# Phosphoglycerate mutase (BPGM), Macaca mulatta

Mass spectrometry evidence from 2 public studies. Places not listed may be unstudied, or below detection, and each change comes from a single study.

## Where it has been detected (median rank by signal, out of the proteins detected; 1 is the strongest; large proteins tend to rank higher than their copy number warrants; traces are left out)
femoral vein | rank 480 of 3300 (1 study)
skeletal muscle | rank 390 of 2000 (1 study)
femoral artery | rank 610 of 3500 (1 study)
kidney | rank 1200 of 5900 (1 study)
lung | rank 1300 of 6200 (1 study)
seminal plasma | rank 720 of 1600 (1 study)
skin of back | rank 1400 of 5300 (1 study)
spleen | rank 1500 of 6400 (1 study)
pituitary gland | rank 1900 of 7200 (1 study)
thyroid gland | rank 1900 of 5000 (1 study)
facial skin | rank 1600 of 3400 (1 study)
hypothalamus | rank 2300 of 6100 (1 study)
supramarginal gyrus | rank 2300 of 6200 (1 study)
superior temporal gyrus | rank 2300 of 6000 (1 study)
thymus | rank 2600 of 6800 (1 study)
ovary | rank 2200 of 4400 (1 study)
heart | rank 1900 of 3300 (1 study)
aortic arch | rank 2300 of 4800 (1 study)
liver | rank 2400 of 4900 (1 study)
hippocampus | rank 2600 of 5800 (1 study)
pancreas | rank 2600 of 5300 (1 study)
frontal pole | rank 2700 of 6000 (1 study)
stomach | rank 2900 of 6600 (1 study)
uterus | rank 2800 of 4800 (1 study)
adrenal gland | rank 3500 of 7100 (1 study)
cecum | rank 3700 of 6500 (1 study)
duodenum | rank 3900 of 5900 (1 study)